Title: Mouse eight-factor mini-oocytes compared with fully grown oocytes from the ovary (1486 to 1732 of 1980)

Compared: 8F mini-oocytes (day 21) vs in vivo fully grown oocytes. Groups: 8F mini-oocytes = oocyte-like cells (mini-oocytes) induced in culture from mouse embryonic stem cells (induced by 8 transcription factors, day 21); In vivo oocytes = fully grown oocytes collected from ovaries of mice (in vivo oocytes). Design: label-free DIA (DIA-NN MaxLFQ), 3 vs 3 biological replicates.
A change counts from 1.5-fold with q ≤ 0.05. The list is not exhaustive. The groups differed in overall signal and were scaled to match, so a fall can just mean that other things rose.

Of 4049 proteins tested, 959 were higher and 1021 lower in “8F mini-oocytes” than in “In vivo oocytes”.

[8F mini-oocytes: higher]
gene,description,factor,consistent replicates,q
Jup,Junction plakoglobin,2-fold,3/3,0.001
Esd,S-formylglutathione hydrolase,2-fold,3/3,0.007
Pan2,PAN2-PAN3 deadenylation complex catalytic subunit Pan2,2-fold,3/3,0.009
Gnpda1,Glucosamine-6-phosphate deaminase 1,2-fold,3/3,0.02
Cnnm3,Metal transporter CNNM3,2-fold,3/3,0.04
Lrrc57,Leucine-rich repeat-containing protein 57,2-fold,3/3,0.008
Aars1,"Alanine--tRNA ligase, cytoplasmic",2-fold,3/3,0.001
Acaca,Acetyl-CoA carboxylase 1,2-fold,3/3,0.003
Slc25a14,Brain mitochondrial carrier protein 1,1.9-fold,3/3,0.02
Dhx38,Pre-mRNA-splicing factor ATP-dependent RNA helicase PRP16,1.9-fold,3/3,0.05
Gmppa,Mannose-1-phosphate guanylyltransferase regulatory subunit alpha,1.9-fold,3/3,0.007
Zc3h15,Zinc finger CCCH domain-containing protein 15,1.9-fold,3/3,0.04
Slc25a20,Mitochondrial carnitine/acylcarnitine carrier protein,1.9-fold,3/3,0.004
Rnf216,E3 ubiquitin-protein ligase RNF216,1.9-fold,3/3,0.02
Pelp1,"Proline-, glutamic acid- and leucine-rich protein 1",1.9-fold,3/3,0.002
Srcap,Snf2-related CREBBP activator protein,1.9-fold,3/3,0.01
Saal1,Protein SAAL1,1.9-fold,3/3,0.009
Oxr1,Oxidation resistance protein 1,1.9-fold,3/3,0.004
Snx18,Sorting nexin,1.9-fold,3/3,0.03
Ptpn23,Tyrosine-protein phosphatase non-receptor type 23,1.9-fold,3/3,0.002
Smg1,Serine/threonine-protein kinase SMG1,1.9-fold,3/3,0.006
Kctd9,BTB/POZ domain-containing protein KCTD9,1.9-fold,3/3,0.04
Cox5b,"Cytochrome c oxidase subunit 5B, mitochondrial",1.9-fold,3/3,0.009
Aqr,RNA helicase aquarius,1.9-fold,3/3,0.004
Mad1l1,Mitotic spindle assembly checkpoint protein MAD1,1.9-fold,3/3,0.005
Flot2,Flotillin-2,1.9-fold,3/3,0.008
Plod1,"Procollagen-lysine,2-oxoglutarate 5-dioxygenase 1",1.9-fold,3/3,0.04
Prpf8,Pre-mRNA-processing-splicing factor 8,1.9-fold,3/3,0.001
Sgsm3,Small G protein signaling modulator 3,1.9-fold,3/3,0.03
Mrpl46,Large ribosomal subunit protein mL46,1.9-fold,3/3,0.003
Exoc8,Exocyst complex component 8,1.9-fold,3/3,0.04
Cstf1,Cleavage stimulation factor subunit 1,1.9-fold,3/3,0.04
Ctnnb1,Catenin beta-1,1.9-fold,3/3,0.03
Thumpd3,tRNA (guanine(6)-N(2))-methyltransferase THUMP3,1.9-fold,3/3,0.01
Grpel1,"GrpE protein homolog 1, mitochondrial",1.9-fold,3/3,0.02
Rplp2,Large ribosomal subunit protein P2,1.9-fold,3/3,0.01
Eif4b,Eukaryotic translation initiation factor 4B,1.9-fold,3/3,0.05
Ccdc124,Coiled-coil domain-containing protein 124,1.9-fold,3/3,0.03
Ppp6r3,Serine/threonine-protein phosphatase 6 regulatory subunit 3,1.9-fold,3/3,0.005
Eif2b5,Translation initiation factor eIF2B subunit epsilon,1.9-fold,3/3,0.02
Psmd12,26S proteasome non-ATPase regulatory subunit 12,1.9-fold,3/3,0.002
Clasp1,CLIP-associating protein 1,1.9-fold,3/3,0.04
Nf1,Neurofibromin,1.9-fold,3/3,0.009
Gigyf2,GRB10-interacting GYF protein 2,1.9-fold,3/3,0.005
Vdac2,Non-selective voltage-gated ion channel VDAC2,1.9-fold,3/3,0.008
Rpap3,RNA polymerase II-associated protein 3,1.9-fold,3/3,0.01
Cdc37,Hsp90 co-chaperone Cdc37,1.9-fold,3/3,0.008
Dohh,Deoxyhypusine hydroxylase,1.9-fold,3/3,0.01
Kif5b,Kinesin-1 heavy chain,1.9-fold,3/3,0.005
Ttc9c,Tetratricopeptide repeat protein 9C,1.9-fold,3/3,0.01
Tsnax,Translin-associated protein X,1.9-fold,3/3,0.02
Ncl,Nucleolin,1.9-fold,3/3,0.005
Chtf18,Chromosome transmission fidelity protein 18 homolog,1.9-fold,3/3,0.008
Sf3b2,Splicing factor 3B subunit 2,1.9-fold,3/3,0.007
Rusf1,RUS family member 1,1.9-fold,3/3,0.005
Slc12a2,Solute carrier family 12 member 2,1.9-fold,3/3,0.01
Snrnp70,U1 small nuclear ribonucleoprotein 70 kDa,1.9-fold,3/3,0.02
Pdlim1,PDZ and LIM domain protein 1,1.9-fold,3/3,0.003
Inppl1,"Phosphatidylinositol 3,4,5-trisphosphate 5-phosphatase 2",1.9-fold,3/3,0.01
Surf1,SURF1-like protein,1.9-fold,3/3,0.01
Dip2c,Dip2c protein,1.9-fold,3/3,0.01
Ddx46,Probable ATP-dependent RNA helicase DDX46,1.9-fold,3/3,0.02
Entpd2,Ectonucleoside triphosphate diphosphohydrolase 2,1.8-fold,3/3,0.01
Psap,Prosaposin,1.8-fold,3/3,0.004
Adprs,ADP-ribosylhydrolase ARH3,1.8-fold,3/3,0.02
L2hgdh,"L-2-hydroxyglutarate dehydrogenase, mitochondrial",1.8-fold,3/3,0.03
Ptp4a2,Protein tyrosine phosphatase type IVA 2,1.8-fold,3/3,0.03
Timm50,Mitochondrial import inner membrane translocase subunit TIM50,1.8-fold,2/2,0.04
Dhx30,ATP-dependent RNA helicase DHX30,1.8-fold,3/3,0.007
Csk,Tyrosine-protein kinase CSK,1.8-fold,3/3,0.04
Slmap,Sarcolemmal membrane-associated protein,1.8-fold,3/3,0.008
Kif1b,Kinesin-like protein KIF1B,1.8-fold,3/3,0.04
Pusl1,tRNA pseudouridine synthase-like 1,1.8-fold,3/3,0.003
Slc27a1,Long-chain fatty acid transport protein 1,1.8-fold,3/3,0.004
Mtres1,Mitochondrial transcription rescue factor 1,1.8-fold,3/3,0.02
Galt,Galactose-1-phosphate uridylyltransferase,1.8-fold,3/3,0.009
Farp1,"FERM, ARHGEF and pleckstrin domain-containing protein 1",1.8-fold,3/3,0.02
Ndufa9,"NADH dehydrogenase [ubiquinone] 1 alpha subcomplex subunit 9, mitochondrial",1.8-fold,3/3,0.006
Parg,Poly(ADP-ribose) glycohydrolase,1.8-fold,3/3,0.005
Mettl23,Histone-arginine methyltransferase METTL23,1.8-fold,3/3,0.02
Lrrfip1,Leucine-rich repeat flightless-interacting protein 1,1.8-fold,3/3,0.005
Pals2,Protein PALS2,1.8-fold,3/3,0.02
Atg3,Ubiquitin-like-conjugating enzyme ATG3,1.8-fold,3/3,0.003
Hnrnpa1,Heterogeneous nuclear ribonucleoprotein A1,1.8-fold,3/3,0.006
Rpl23,Large ribosomal subunit protein uL14,1.8-fold,2/2,0.04
Eml6,Echinoderm microtubule-associated protein-like 6,1.8-fold,3/3,0.007
Spg7,Mitochondrial inner membrane m-AAA protease component paraplegin,1.8-fold,3/3,0.01
Snrpa1,U2 small nuclear ribonucleoprotein A',1.8-fold,3/3,0.02
Ssu72,RNA polymerase II subunit A C-terminal domain phosphatase SSU72,1.8-fold,3/3,0.007
Dcps,m7GpppX diphosphatase,1.8-fold,3/3,0.003
Spag9,C-Jun-amino-terminal kinase-interacting protein 4,1.8-fold,3/3,0.05
Cdk11b,Cyclin-dependent kinase 11B,1.8-fold,3/3,0.008
Sars1,"Serine--tRNA ligase, cytoplasmic",1.8-fold,3/3,0.02
Tmem129,E3 ubiquitin-protein ligase TM129,1.8-fold,3/3,0.03
Pfkm,"ATP-dependent 6-phosphofructokinase, muscle type",1.8-fold,3/3,0.003
Pcbd2,4a-hydroxytetrahydrobiopterin dehydratase,1.8-fold,3/3,0.002
Aldh5a1,"Succinate-semialdehyde dehydrogenase, mitochondrial",1.8-fold,3/3,0.003
Triobp,TRIO and F-actin-binding protein,1.8-fold,3/3,0.01
Ntmt1,N-terminal Xaa-Pro-Lys N-methyltransferase 1,1.8-fold,3/3,0.02
Sf3b1,Splicing factor 3B subunit 1,1.8-fold,3/3,0.008
Kct2,Keratinocyte-associated transmembrane protein 2,1.8-fold,3/3,0.05
Sos1,Son of sevenless homolog 1,1.8-fold,3/3,0.02
Snx17,Sorting nexin-17,1.8-fold,3/3,0.01
Wdr91,WD repeat-containing protein 91,1.8-fold,3/3,0.006
Trappc9,Trafficking protein particle complex subunit 9,1.8-fold,3/3,0.01
Dscc1,Sister chromatid cohesion protein DCC1,1.8-fold,3/3,0.008
Tmem87a,Transmembrane protein 87A,1.8-fold,3/3,0.008
Ide,Insulin-degrading enzyme,1.8-fold,3/3,0.002
Eif2b2,Translation initiation factor eIF2B subunit beta,1.8-fold,3/3,0.01
Sptbn1,"Spectrin beta chain, non-erythrocytic 1",1.8-fold,3/3,0.007
Snrpd2,Small nuclear ribonucleoprotein Sm D2,1.8-fold,3/3,0.02
Manf,Mesencephalic astrocyte-derived neurotrophic factor,1.8-fold,3/3,0.02
Dst,Dystonin,1.8-fold,3/3,0.02
Atp13a1,Endoplasmic reticulum transmembrane helix translocase,1.8-fold,3/3,0.002
Mars1,"Methionine--tRNA ligase, cytoplasmic",1.8-fold,3/3,0.009
Utrn,Utrophin,1.8-fold,3/3,0.03
Lrrc28,Leucine-rich repeat-containing protein 28,1.8-fold,3/3,0.01
Als2,Alsin,1.8-fold,3/3,0.01
Psmd13,26S proteasome non-ATPase regulatory subunit 13,1.8-fold,3/3,0.004
Agpat3,1-acyl-sn-glycerol-3-phosphate acyltransferase gamma,1.7-fold,3/3,0.01
Inpp1,Inositol polyphosphate 1-phosphatase,1.7-fold,3/3,0.01
Mctp2,Multiple C2 and transmembrane domain-containing protein 2,1.7-fold,3/3,0.03
Tmx1,Thioredoxin-related transmembrane protein 1,1.7-fold,3/3,0.02
Dhx15,ATP-dependent RNA helicase DHX15,1.7-fold,3/3,0.006

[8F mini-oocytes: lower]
symbol,description,factor,consistent replicates,q
Pik3r1,Phosphatidylinositol 3-kinase regulatory subunit alpha,1.9-fold,3/3,0.02
Apba1,Amyloid-beta A4 precursor protein-binding family A member 1,1.9-fold,3/3,0.01
Rexo2,"Oligoribonuclease, mitochondrial",1.9-fold,3/3,0.03
Fmn2,Formin-2,1.9-fold,2/2,0.05
Fbxo9,F-box only protein 9,1.9-fold,3/3,0.02
Rai14,Ankycorbin,1.9-fold,3/3,0.01
Senp8,Sentrin-specific protease 8,1.9-fold,3/3,0.04
Pdia4,Protein disulfide-isomerase A4,1.9-fold,3/3,0.01
Txnl4a,Thioredoxin-like protein 4A,1.9-fold,3/3,0.05
Marchf7,E3 ubiquitin-protein ligase MARCHF7,1.9-fold,2/2,0.03
Lsm14b,Protein LSM14 homolog B,1.9-fold,3/3,0.005
Gda,Guanine deaminase,1.9-fold,3/3,0.002
Fxr1,RNA-binding protein FXR1,1.9-fold,3/3,0.003
Vamp7,Vesicle-associated membrane protein 7,1.9-fold,3/3,0.009
Fsd1,Fibronectin type III and SPRY domain-containing protein 1,1.9-fold,3/3,0.02
Acbd3,Golgi resident protein GCP60,1.9-fold,3/3,0.03
Prdx1,Peroxiredoxin-1,1.9-fold,3/3,0.03
Tex264,Testis-expressed protein 264 homolog,1.8-fold,3/3,0.003
Tspan6,Tetraspanin-6,1.8-fold,3/3,0.006
Igf2bp2,Insulin-like growth factor 2 mRNA-binding protein 2,1.8-fold,3/3,0.003
Pip4k2a,Phosphatidylinositol 5-phosphate 4-kinase type-2 alpha,1.8-fold,3/3,0.01
Pgp,Glycerol-3-phosphate phosphatase,1.8-fold,3/3,0.01
Myo5a,Unconventional myosin-Va,1.8-fold,3/3,0.004
Tmem184c,Transmembrane protein 184C,1.8-fold,3/3,0.04
Golgb1,Golgin B1,1.8-fold,3/3,0.003
Rbpms2,RNA binding protein with multiple splicing 2,1.8-fold,3/3,0.02
Flad1,FAD synthase,1.8-fold,3/3,0.02
Ece1,Endothelin-converting enzyme 1,1.8-fold,3/3,0.01
Pkm,Pyruvate kinase PKM,1.8-fold,3/3,0.003
Actn3,Alpha-actinin-3,1.8-fold,3/3,0.02
Hook1,Protein Hook homolog 1,1.8-fold,3/3,0.003
AU015836,Mitochondrial intermembrane space import and assembly protein 40,1.8-fold,3/3,0.005
Septin11,Septin-11,1.8-fold,3/3,0.008
Mtmr7,Phosphatidylinositol-3-phosphate phosphatase MTMR7,1.8-fold,3/3,0.006
Stx2,Syntaxin-2,1.8-fold,3/3,0.009
Frmd8,FERM domain-containing protein 8,1.8-fold,3/3,0.04
Gnai2,Guanine nucleotide-binding protein G(i) subunit alpha-2,1.8-fold,3/3,0.002
Xpo7,Exportin-7,1.8-fold,3/3,0.006
Lama2,Laminin subunit alpha-2,1.8-fold,3/3,0.03
Ercc6l,DNA excision repair protein ERCC-6-like,1.8-fold,3/3,0.03
Tusc3,Dolichyl-diphosphooligosaccharide--protein glycosyltransferase subunit TUSC3,1.8-fold,3/3,0.03
Fbp1,"Fructose-1,6-bisphosphatase 1",1.8-fold,3/3,0.008
Magi1,"Membrane-associated guanylate kinase, WW and PDZ domain-containing protein 1",1.8-fold,3/3,0.02
Clns1a,Methylosome subunit pICln,1.8-fold,3/3,0.01
Capzb,F-actin-capping protein subunit beta,1.8-fold,3/3,0.03
Gatd3,"Glutamine amidotransferase-like class 1 domain-containing protein 3, mitochondrial",1.8-fold,3/3,0.003
Cops7a,COP9 signalosome complex subunit 7a,1.8-fold,3/3,0.04
Hspa1b/Hspa1a,Heat shock 70 kDa protein 1B,1.8-fold,3/3,0.04
Ccdc186,Coiled-coil domain-containing protein 186,1.8-fold,3/3,0.008
Patj,InaD-like protein,1.8-fold,3/3,0.004
Slc9a1,Sodium/hydrogen exchanger 1,1.8-fold,3/3,0.02
St13,Hsc70-interacting protein,1.8-fold,3/3,0.03
Sorbs2,Sorbin and SH3 domain-containing protein 2,1.8-fold,3/3,0.006
Pigt,GPI-anchor transamidase component PIGT,1.8-fold,3/3,0.01
Psmb1,Proteasome subunit beta type-1,1.8-fold,3/3,0.03
Zup1,Zinc finger-containing ubiquitin peptidase 1,1.8-fold,3/3,0.01
Ubr4,E3 ubiquitin-protein ligase UBR4,1.8-fold,3/3,0.002
Ccdc85c,Coiled-coil domain-containing protein 85C,1.8-fold,3/3,0.006
Psmb6,Proteasome subunit beta type-6,1.8-fold,3/3,0.02
Sec13,Protein SEC13 homolog,1.8-fold,3/3,0.004
Mthfd2,"Bifunctional methylenetetrahydrofolate dehydrogenase/cyclohydrolase, mitochondrial",1.8-fold,3/3,0.04
Nck1,SH2/SH3 adapter protein Nck1,1.8-fold,3/3,0.04
Naalad2,N-acetylated-alpha-linked acidic dipeptidase 2,1.8-fold,3/3,0.02
Cops6,COP9 signalosome complex subunit 6,1.8-fold,3/3,0.002
Dock9,Dedicator of cytokinesis protein 9,1.8-fold,3/3,0.008
Mthfsl,5-formyltetrahydrofolate cyclo-ligase,1.8-fold,2/2,0.03
Cfl1,Cofilin-1,1.8-fold,3/3,0.004
Mon2,Protein MON2 homolog,1.8-fold,3/3,0.006
Dnaaf5,Dynein axonemal assembly factor 5,1.8-fold,3/3,0.03
Nlrp4a,"NACHT, LRR and PYD domains-containing protein 4A",1.8-fold,3/3,0.003
Armc1,Armadillo repeat-containing protein 1,1.8-fold,3/3,0.003
Txndc2,Thioredoxin domain containing 2 (spermatozoa),1.8-fold,3/3,0.02
Psmd5,26S proteasome non-ATPase regulatory subunit 5,1.8-fold,3/3,0.008
Nedd1,Protein NEDD1,1.8-fold,3/3,0.008
Psmb2,Proteasome subunit beta type-2,1.8-fold,3/3,0.01
Gsta4,Glutathione S-transferase A4,1.8-fold,3/3,0.003
Idh3a,"Isocitrate dehydrogenase [NAD] subunit alpha, mitochondrial",1.8-fold,3/3,0.03
Cul4b,Cullin-4B,1.8-fold,3/3,0.005
Gars1,Glycine--tRNA ligase,1.7-fold,3/3,0.004
Napa,Alpha-soluble NSF attachment protein,1.7-fold,3/3,0.02
Eif5a,Eukaryotic translation initiation factor 5A-1,1.7-fold,3/3,0.005
Anapc2,Anaphase-promoting complex subunit 2,1.7-fold,3/3,0.03
Dctpp1,dCTP pyrophosphatase 1,1.7-fold,3/3,0.02
Trappc12,Trafficking protein particle complex subunit 12,1.7-fold,3/3,0.03
Atp6v0d1,V-type proton ATPase subunit d 1,1.7-fold,3/3,0.002
Slc35b2,Adenosine 3'-phospho 5'-phosphosulfate transporter 1,1.7-fold,3/3,0.04
Usp19,Ubiquitin carboxyl-terminal hydrolase 19,1.7-fold,3/3,0.003
P3h1,Prolyl 3-hydroxylase 1,1.7-fold,3/3,0.005
Nt5c2,Cytosolic purine 5'-nucleotidase,1.7-fold,3/3,0.02
Ivd,"Isovaleryl-CoA dehydrogenase, mitochondrial",1.7-fold,3/3,0.003
Ppfibp2,Liprin-beta-2,1.7-fold,3/3,0.003
Pfdn5,Prefoldin subunit 5,1.7-fold,3/3,0.01
Acat1,"Acetyl-CoA acetyltransferase, mitochondrial",1.7-fold,3/3,0.01
Dop1b,Protein DOP1B,1.7-fold,3/3,0.004
Pdzd11,PDZ domain-containing protein 11,1.7-fold,3/3,0.02
Kpnb1,Importin subunit beta-1,1.7-fold,3/3,0.04
Mcm6,DNA replication licensing factor MCM6,1.7-fold,3/3,0.02
Eif4enif1,Eukaryotic translation initiation factor 4E transporter,1.7-fold,3/3,0.03
Maco1,Macoilin,1.7-fold,3/3,0.03
Get3,ATPase GET3,1.7-fold,3/3,0.02
Hspd1,"60 kDa heat shock protein, mitochondrial",1.7-fold,3/3,0.01
Mcm3,DNA replication licensing factor MCM3,1.7-fold,3/3,0.03
Nopchap1,NOP protein chaperone 1,1.7-fold,3/3,0.04
Sh3glb2,Endophilin-B2,1.7-fold,3/3,0.004
Aktip,AKT-interacting protein,1.7-fold,3/3,0.04
Vps39,Vam6/Vps39-like protein,1.7-fold,3/3,0.008
Akr1a1,Aldo-keto reductase family 1 member A1,1.7-fold,3/3,0.003
Snap47,Synaptosomal-associated protein 47,1.7-fold,3/3,0.01
Tbc1d1,TBC1 domain family member 1,1.7-fold,3/3,0.01
Fam8a1,"Family with sequence similarity 8, member A1",1.7-fold,3/3,0.03
Fam107b,"Family with sequence similarity 107, member B",1.7-fold,3/3,0.009
Hibadh,"3-hydroxyisobutyrate dehydrogenase, mitochondrial",1.7-fold,3/3,0.03
Ube2m,NEDD8-conjugating enzyme Ubc12,1.7-fold,3/3,0.003
Ciao1,Probable cytosolic iron-sulfur protein assembly protein CIAO1,1.7-fold,3/3,0.02
Arhgdia,Rho GDP-dissociation inhibitor 1,1.7-fold,3/3,0.005
Fa2h,Fatty acid 2-hydroxylase,1.7-fold,3/3,0.03
Hsd17b7,3-keto-steroid reductase/17-beta-hydroxysteroid dehydrogenase 7,1.7-fold,3/3,0.03
Rasa1,Ras GTPase-activating protein 1,1.7-fold,3/3,0.02
Heatr6,HEAT repeat-containing protein 6,1.7-fold,3/3,0.01
Nans,N-acetylneuraminate-9-phosphate synthase,1.7-fold,3/3,0.01
Apeh,Acylamino-acid-releasing enzyme,1.7-fold,3/3,0.02
Cenph,Centromere protein H,1.7-fold,3/3,0.01
Pigs,GPI-anchor transamidase component PIGS,1.7-fold,3/3,0.003